== CHLRE_03g180250v5 (inositol-3-phosphate synthase), Chlamydomonas reinhardtii ==

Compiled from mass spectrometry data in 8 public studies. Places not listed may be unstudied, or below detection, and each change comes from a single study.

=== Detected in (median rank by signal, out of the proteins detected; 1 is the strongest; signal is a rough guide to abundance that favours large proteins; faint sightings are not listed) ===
cultured cells | rank 940 of 3600 (7 studies, 660 to 2200)

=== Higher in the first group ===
Chlamydomonas reinhardtii strain CC-2895 cells grown photoheterotrophically in TAP medium | 700 nM AZD8055 (60 min) vs 0 min control | 1.5x (n=4)

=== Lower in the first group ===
Chlamydomonas reinhardtii CC-4349 cells grown photoautotrophically | very low CO2 (24 h) vs high CO2, in wild type | quantified only in WT high CO2 (n=6)